Bordetella pertussis Possible membrane protein (BP2994) [Q7VUT0]

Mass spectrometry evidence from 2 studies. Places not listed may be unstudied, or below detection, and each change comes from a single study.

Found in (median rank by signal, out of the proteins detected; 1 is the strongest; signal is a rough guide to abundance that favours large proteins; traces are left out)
cultured cells — #1500 of 2300 (1 study)

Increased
iron-depleted vs iron-replete medium, hfq mutant, in Bordetella pertussis Tohama I cultured in Steiner-Scholte medium: quantified only in hfq mutant iron-depleted (n=4)

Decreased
hfq deletion vs wild type, both in iron-replete medium, in Bordetella pertussis Tohama I cultured in Steiner-Scholte medium: quantified only in WT iron-replete (n=4)